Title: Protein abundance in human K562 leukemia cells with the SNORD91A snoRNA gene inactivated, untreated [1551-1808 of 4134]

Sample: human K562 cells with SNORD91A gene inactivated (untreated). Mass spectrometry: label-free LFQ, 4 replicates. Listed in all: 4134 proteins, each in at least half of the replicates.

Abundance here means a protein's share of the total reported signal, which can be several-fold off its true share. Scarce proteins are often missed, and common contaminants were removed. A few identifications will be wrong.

Nucleobindin-2 (NUCB2): 90 ppm; Pre-mRNA-splicing factor SPF27 (BCAS2): 90 ppm; V-type proton ATPase 116 kDa subunit a 2 (ATP6V0A2): 90 ppm; Structural maintenance of chromosomes protein 3 (SMC3): 90 ppm; NF-kappa-B inhibitor epsilon (NFKBIE): 89 ppm, found in 3 of 4; Delta(24)-sterol reductase (DHCR24): 89 ppm; Septin-5 (SEPTIN5): 89 ppm; Kinesin-like protein KIF22 (KIF22): 89 ppm; Serine/threonine-protein kinase RIO2 (RIOK2): 89 ppm; Vesicle-fusing ATPase (NSF): 89 ppm; E3 ubiquitin-protein ligase RING2 (RNF2): 89 ppm; Glycogenin-1 (GYG1): 89 ppm; Chloride intracellular channel protein 2 (CLIC2): 89 ppm; Protein LTV1 homolog (LTV1): 89 ppm; DnaJ homolog subfamily B member 11 (DNAJB11): 89 ppm; ADP-ribosylation factor-like protein 1 (ARL1): 89 ppm; Malignant T-cell-amplified sequence 1 (MCTS1/MCTS2): 89 ppm; pre-rRNA 2'-O-ribose RNA methyltransferase FTSJ3 (FTSJ3): 89 ppm; Pre-mRNA-processing factor 6 (PRPF6): 89 ppm; Nuclear pore complex protein Nup98-Nup96 (NUP98): 89 ppm.
RecQ-like DNA helicase BLM (BLM): 89 ppm; Vesicle-trafficking protein SEC22b (SEC22B): 89 ppm; Serine/threonine-protein phosphatase 2A activator (PTPA): 88 ppm; Ataxin-10 (ATXN10): 88 ppm; Lysine-specific demethylase 3B (KDM3B): 88 ppm; Nuclear pore complex protein Nup50 (NUP50): 88 ppm; Cleavage stimulation factor subunit 1 (CSTF1): 88 ppm; Cathepsin B (CTSB): 88 ppm; H/ACA ribonucleoprotein complex subunit 2 (NHP2): 88 ppm; Transforming acidic coiled-coil-containing protein 3 (TACC3): 88 ppm; Dual specificity mitogen-activated protein kinase kinase 1 (MAP2K1): 87 ppm; Translation initiation factor eIF2B subunit epsilon (EIF2B5): 87 ppm; Nucleoporin NUP35 (NUP35): 87 ppm; Cytochrome c oxidase subunit 5B, mitochondrial (COX5B): 87 ppm; Anaphase-promoting complex subunit 7 (ANAPC7): 87 ppm; tRNA (uracil-5-)-methyltransferase homolog A (TRMT2A): 87 ppm; Hepatocyte growth factor-regulated tyrosine kinase substrate (HGS): 87 ppm; Protein canopy homolog 2 (CNPY2): 87 ppm; Kinesin-like protein KIF23 (KIF23): 87 ppm; Caspase-3 (CASP3): 87 ppm.
FH1/FH2 domain-containing protein 1 (FHOD1): 87 ppm; DNA (cytosine-5)-methyltransferase 1 (DNMT1): 87 ppm; 26S proteasome non-ATPase regulatory subunit 9 (PSMD9): 87 ppm; REST corepressor 1 (RCOR1): 87 ppm; Protein unc-13 homolog D (UNC13D): 87 ppm; NADH dehydrogenase [ubiquinone] iron-sulfur protein 7, mitochondrial (NDUFS7): 87 ppm; U4/U6 small nuclear ribonucleoprotein Prp31 (PRPF31): 87 ppm; Nuclear pore complex protein Nup153 (NUP153): 86 ppm; Exosome complex component RRP42 (EXOSC7): 86 ppm; DnaJ homolog subfamily C member 7 (DNAJC7): 86 ppm; Pachytene checkpoint protein 2 homolog (TRIP13): 86 ppm; Glutathione S-transferase 3, mitochondrial (MGST3): 86 ppm; Golgi to ER traffic protein 4 homolog (GET4): 86 ppm; Adaptin ear-binding coat-associated protein 2 (NECAP2): 86 ppm; Alpha-globin transcription factor CP2 (TFCP2): 86 ppm; Sterol-4-alpha-carboxylate 3-dehydrogenase, decarboxylating (NSDHL): 86 ppm; Nicastrin (NCSTN): 86 ppm; Dolichyl-diphosphooligosaccharide--protein glycosyltransferase subunit DAD1 (DAD1): 86 ppm; Acyl-CoA (8-3)-desaturase (FADS1): 86 ppm; cAMP-dependent protein kinase catalytic subunit alpha (PRKACA): 86 ppm.
Thymidylate kinase (DTYMK): 85 ppm; Dehydrogenase/reductase SDR family member 11 (DHRS11): 85 ppm; AP-3 complex subunit beta-1 (AP3B1): 85 ppm; Transcription factor p65 (RELA): 85 ppm; NEDD8-activating enzyme E1 regulatory subunit (NAE1): 85 ppm; Pseudouridylate synthase 7 homolog (PUS7): 85 ppm; Ras-related protein Ral-A (RALA): 85 ppm; Dimethyladenosine transferase (DIMT1): 85 ppm; UDP-glucose:glycoprotein glucosyltransferase 1 (UGGT1): 85 ppm; General transcription factor IIF subunit 2 (GTF2F2): 85 ppm; Heterogeneous nuclear ribonucleoprotein H2 (HNRNPH2): 85 ppm; Ragulator complex protein LAMTOR1 (LAMTOR1): 84 ppm; SAFB-like transcription modulator (SLTM): 84 ppm; Spindle and kinetochore-associated protein 3 (SKA3): 84 ppm; ATP synthase F(0) complex subunit k, mitochondrial (ATP5MK): 84 ppm; Vacuolar protein sorting-associated protein 4A (VPS4A): 84 ppm; Thimet oligopeptidase (THOP1): 84 ppm; Programmed cell death protein 10 (PDCD10): 84 ppm; Cysteine desulfurase (NFS1): 84 ppm; MICOS complex subunit MIC13 (MICOS13): 84 ppm.
Paired amphipathic helix protein Sin3b (SIN3B): 84 ppm, found in 3 of 4; Malectin (MLEC): 84 ppm; Dihydrolipoyllysine-residue succinyltransferase component of 2-oxoglutarate dehydrogenase complex, mitochondrial (DLST): 84 ppm; Methionine aminopeptidase 1 (METAP1): 83 ppm; Methylcrotonoyl-CoA carboxylase beta chain, mitochondrial (MCCC2): 83 ppm; Ribonuclease P protein subunit p30 (RPP30): 83 ppm; WD repeat-containing protein 75 (WDR75): 83 ppm; Ribosome biogenesis regulatory protein homolog (RRS1): 83 ppm; Protein CDV3 homolog (CDV3): 83 ppm; COP9 signalosome complex subunit 3 (COPS3): 83 ppm; E3 ubiquitin-protein ligase makorin-2 (MKRN2): 83 ppm; Small ribosomal subunit protein mS22 (MRPS22): 83 ppm; G2/mitotic-specific cyclin-B1 (CCNB1): 83 ppm; Deoxynucleotidyltransferase terminal-interacting protein 2 (DNTTIP2): 83 ppm; Tyrosine-protein kinase BTK (BTK): 83 ppm; Dr1-associated corepressor (DRAP1): 83 ppm; RING-type E3 ubiquitin-protein ligase PPIL2 (PPIL2): 83 ppm; Probable ATP-dependent RNA helicase DDX52 (DDX52): 83 ppm; Endophilin-A2 (SH3GL1): 83 ppm; GTPase NRas (NRAS/KRAS/HRAS): 83 ppm.
Cleavage stimulation factor subunit 2 tau variant (CSTF2T): 83 ppm; NADH dehydrogenase [ubiquinone] 1 alpha subcomplex subunit 9, mitochondrial (NDUFA9): 83 ppm; N-alpha-acetyltransferase 50 (NAA50): 83 ppm; Phosphoserine phosphatase (PSPH): 83 ppm; CUGBP Elav-like family member 2 (CELF2): 83 ppm; Gamma-glutamyl hydrolase (GGH): 83 ppm; Phosphatidylinositol transfer protein beta isoform (PITPNB): 83 ppm; COP9 signalosome complex subunit 5 (COPS5): 83 ppm; Protein phosphatase 1 regulatory subunit 12A (PPP1R12A): 83 ppm; FAS-associated factor 2 (FAF2): 82 ppm; Peptidyl-prolyl cis-trans isomerase E (PPIE): 82 ppm; Signal peptidase complex subunit 1 (SPCS1): 82 ppm; WD repeat-containing protein 74 (WDR74): 82 ppm; RNA 3'-terminal phosphate cyclase (RTCA): 82 ppm; Insulin-like growth factor 2 mRNA-binding protein 2 (IGF2BP2): 82 ppm; Structural maintenance of chromosomes protein 1A (SMC1A): 82 ppm; Protein FAM136A (FAM136A): 82 ppm; Hydroxymethylglutaryl-CoA synthase, cytoplasmic (HMGCS1): 82 ppm; Armadillo repeat-containing protein 1 (ARMC1): 82 ppm; Tubulin-folding cofactor B (TBCB): 82 ppm.
Golgi reassembly-stacking protein 2 (GORASP2): 82 ppm; Sorting and assembly machinery component 50 homolog (SAMM50): 82 ppm; Polymerase delta-interacting protein 3 (POLDIP3): 82 ppm; U3 small nucleolar ribonucleoprotein protein MPP10 (MPHOSPH10): 82 ppm; Mitochondrial pyruvate carrier 2 (MPC2): 82 ppm; Mitochondrial adenyl nucleotide antiporter SLC25A24 (SLC25A24): 82 ppm; Tyrosine-protein kinase CSK (CSK): 82 ppm; Zinc phosphodiesterase ELAC protein 2 (ELAC2): 82 ppm; ER membrane protein complex subunit 1 (EMC1): 82 ppm; Sec1 family domain-containing protein 1 (SCFD1): 82 ppm; Zinc finger CCCH-type antiviral protein 1 (ZC3HAV1): 82 ppm; Polynucleotide 5'-hydroxyl-kinase NOL9 (NOL9): 81 ppm; ATP-dependent DNA helicase Q1 (RECQL): 81 ppm; Eukaryotic elongation factor 2 kinase (EEF2K): 81 ppm; Aspartyl aminopeptidase (DNPEP): 81 ppm; Rab11 family-interacting protein 1 (RAB11FIP1): 81 ppm; DDB1- and CUL4-associated factor 13 (DCAF13): 81 ppm; Zinc finger protein 638 (ZNF638): 81 ppm; Protein kinase C and casein kinase substrate in neurons protein 2 (PACSIN2): 81 ppm; Core-binding factor subunit beta (CBFB): 81 ppm.
Protein FRG1 (FRG1): 81 ppm; ATP-dependent clpX-like chaperone, mitochondrial (CLPX): 81 ppm; Proteasome inhibitor PI31 subunit (PSMF1): 81 ppm; Helicase-like transcription factor (HLTF): 81 ppm; Cullin-3 (CUL3): 81 ppm; Bromodomain-containing protein 4 (BRD4): 81 ppm; Isocitrate dehydrogenase [NAD] subunit beta, mitochondrial (IDH3B): 81 ppm; Dynein axonemal assembly factor 5 (DNAAF5): 80 ppm; 3-ketoacyl-CoA thiolase, peroxisomal (ACAA1): 80 ppm; U3 small nucleolar RNA-associated protein NOL7 (NOL7): 80 ppm; Enolase-phosphatase E1 (ENOPH1): 80 ppm; Transcriptional repressor p66-beta (GATAD2B): 80 ppm; CCR4-NOT transcription complex subunit 1 (CNOT1): 80 ppm; BRO1 domain-containing protein BROX (BROX): 80 ppm; Signal transducer and activator of transcription 1-alpha/beta (STAT1): 80 ppm; WD repeat-containing protein 18 (WDR18): 80 ppm; DNA-directed RNA polymerases I, II, and III subunit RPABC1 (POLR2E): 80 ppm; Leucyl-cystinyl aminopeptidase (LNPEP): 80 ppm; Thiosulfate sulfurtransferase (TST): 80 ppm; Sorcin (SRI): 80 ppm.
Serine/threonine-protein phosphatase 2A 56 kDa regulatory subunit delta isoform (PPP2R5D): 80 ppm; Leucine--tRNA ligase, mitochondrial (LARS2): 80 ppm; Mitochondrial inner membrane protein OXA1L (OXA1L): 80 ppm; Syntaxin-binding protein 2 (STXBP2): 80 ppm; RNA-binding protein 27 (RBM27): 80 ppm; Exosome complex exonuclease RRP44 (DIS3): 80 ppm; Protein YIPF5 (YIPF5): 80 ppm; Phosphatidylinositol 5-phosphate 4-kinase type-2 alpha (PIP4K2A): 80 ppm; La-related protein 4B (LARP4B): 79 ppm; Tumor protein D54 (TPD52L2): 79 ppm; Cystathionine gamma-lyase (CTH): 79 ppm; ATPase inhibitor, mitochondrial (ATP5IF1): 79 ppm; Transcriptional repressor p66-alpha (GATAD2A): 79 ppm; 5'-3' exoribonuclease 2 (XRN2): 79 ppm; Twinfilin-2 (TWF2): 79 ppm; Double-strand-break repair protein rad21 homolog (RAD21): 79 ppm; U6 snRNA-associated Sm-like protein LSm6 (LSM6): 79 ppm; tRNA (guanine(6)-N(2))-methyltransferase THUMP3 (THUMPD3): 79 ppm; RNA-binding protein 10 (RBM10): 79 ppm; SWI/SNF-related matrix-associated actin-dependent regulator of chromatin subfamily E member 1 (SMARCE1): 79 ppm.
Nicotinate phosphoribosyltransferase (NAPRT): 79 ppm; MMS19 nucleotide excision repair protein homolog (MMS19): 79 ppm; Targeting protein for Xklp2 (TPX2): 79 ppm; Beta-hexosaminidase subunit alpha (HEXA): 79 ppm; Bifunctional 3'-5' exonuclease/ATP-dependent helicase WRN (WRN): 78 ppm; Adenylate kinase isoenzyme 6 (AK6): 78 ppm; Pseudouridylate synthase 1 homolog (PUS1): 78 ppm; eIF-2-alpha kinase GCN2 (EIF2AK4): 78 ppm, found in 2 of 4; Kinectin (KTN1): 78 ppm; tRNA N6-adenosine threonylcarbamoyltransferase (OSGEP): 78 ppm; Peptidyl-prolyl cis-trans isomerase G (PPIG): 78 ppm; AP-2 complex subunit sigma (AP2S1): 78 ppm; Double-strand break repair protein MRE11 (MRE11): 78 ppm; NADH dehydrogenase [ubiquinone] iron-sulfur protein 8, mitochondrial (NDUFS8): 78 ppm; Probable ATP-dependent RNA helicase DDX27 (DDX27): 78 ppm; Chloride intracellular channel protein 4 (CLIC4): 78 ppm; Probable helicase with zinc finger domain (HELZ): 78 ppm; Band 4.1-like protein 2 (EPB41L2): 78 ppm; Something about silencing protein 10 (UTP3): 77 ppm; Melanoma-associated antigen B2 (MAGEB2): 77 ppm.
Elongator complex protein 3 (ELP3): 77 ppm; Exosome complex component CSL4 (EXOSC1): 77 ppm; Pyroglutamyl-peptidase 1 (PGPEP1): 77 ppm; Thiopurine S-methyltransferase (TPMT): 77 ppm; RNA 3'-terminal phosphate cyclase-like protein (RCL1): 77 ppm; Ras suppressor protein 1 (RSU1): 77 ppm; A-kinase anchor protein 8-like (AKAP8L): 77 ppm; F-box-like/WD repeat-containing protein TBL1XR1 (TBL1XR1): 77 ppm; Fanconi anemia group I protein (FANCI): 77 ppm; Serine protease HTRA2, mitochondrial (HTRA2): 77 ppm; Ribosomal protein uL30-like (RPL7L1): 77 ppm; Tyrosine-protein kinase BAZ1B (BAZ1B): 77 ppm; Polyadenylate-binding protein-interacting protein 1 (PAIP1): 77 ppm; Thioredoxin domain-containing protein 12 (TXNDC12): 77 ppm; Transcriptional activator protein Pur-alpha (PURA): 77 ppm; Dynein light chain 1, cytoplasmic (DYNLL1): 77 ppm; Zinc finger CCCH domain-containing protein 18 (ZC3H18): 77 ppm; ADP-ribosylation factor 5 (ARF5): 77 ppm; Tubulin-specific chaperone A (TBCA): 77 ppm; Bifunctional 3'-phosphoadenosine 5'-phosphosulfate synthase 1 (PAPSS1): 76 ppm.
U6 snRNA-associated Sm-like protein LSm7 (LSM7): 76 ppm; Inosine triphosphate pyrophosphatase (ITPA): 76 ppm; Gamma-soluble NSF attachment protein (NAPG): 76 ppm; Phospholipase A-2-activating protein (PLAA): 76 ppm; Nucleoporin Nup37 (NUP37): 76 ppm; 7SK snRNA methylphosphate capping enzyme (MEPCE): 76 ppm; Adapter SH3BGRL (SH3BGRL): 75 ppm; Protein MEMO1 (MEMO1): 75 ppm; Ribosome biogenesis protein BMS1 homolog (BMS1): 75 ppm; Serine/threonine-protein phosphatase 6 regulatory subunit 3 (PPP6R3): 75 ppm; Erythroid transcription factor (GATA1): 75 ppm; U4/U6 small nuclear ribonucleoprotein Prp3 (PRPF3): 75 ppm; Isochorismatase domain-containing protein 2 (ISOC2): 75 ppm; H/ACA ribonucleoprotein complex non-core subunit NAF1 (NAF1): 75 ppm; Nuclear pore complex protein Nup88 (NUP88): 75 ppm; Catenin delta-1 (CTNND1): 75 ppm; RNA ligase 1 (RLIG1): 75 ppm; Pericentriolar material 1 (PCM1): 75 ppm; NADH dehydrogenase [ubiquinone] iron-sulfur protein 4, mitochondrial (NDUFS4): 75 ppm; Microfibrillar-associated protein 1 (MFAP1): 75 ppm.
Melanoma-associated antigen C2 (MAGEC2): 75 ppm; GRB10-interacting GYF protein 2 (GIGYF2): 75 ppm; AP-1 complex subunit gamma-1 (AP1G1): 75 ppm; Pyruvate carboxylase, mitochondrial (PC): 75 ppm; Ras-related protein Rab-13 (RAB13): 75 ppm; Myosin-14 (MYH14): 74 ppm; Pumilio homolog 3 (PUM3): 74 ppm; U3 small nucleolar ribonucleoprotein protein IMP4 (IMP4): 74 ppm; 2-oxoglutarate dehydrogenase complex component E1 (OGDH): 74 ppm; ADP-ribosylation factor GTPase-activating protein 2 (ARFGAP2): 74 ppm; General transcription factor 3C polypeptide 5 (GTF3C5): 74 ppm; ADP-ribosylation factor 6 (ARF6): 74 ppm; Ethanolamine-phosphate cytidylyltransferase (PCYT2): 74 ppm; ATP synthase F(0) complex subunit g, mitochondrial (ATP5MG): 74 ppm; Membrane-bound acylglycerophosphatidylinositol O-acyltransferase MBOAT7 (MBOAT7): 74 ppm; Interferon-inducible double-stranded RNA-dependent protein kinase activator A (PRKRA): 74 ppm; Sister chromatid cohesion protein PDS5 homolog A (PDS5A): 74 ppm; Cleavage stimulation factor subunit 2 (CSTF2): 74 ppm.